== LOC106605311 Lamin-A-like, Salmo salar ==

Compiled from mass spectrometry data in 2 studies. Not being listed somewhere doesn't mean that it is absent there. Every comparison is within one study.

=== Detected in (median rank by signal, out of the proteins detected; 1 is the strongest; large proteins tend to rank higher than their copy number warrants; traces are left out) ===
pituitary gland — #200 of 9400 (1 study)
skin mucus — #83 of 860 (1 study)
telencephalon — #3300 of 9700 (1 study)
cerebellum — #4000 of 9300 (1 study)
medulla oblongata — #4100 of 9100 (1 study)
optic tectum — #5000 of 9400 (1 study)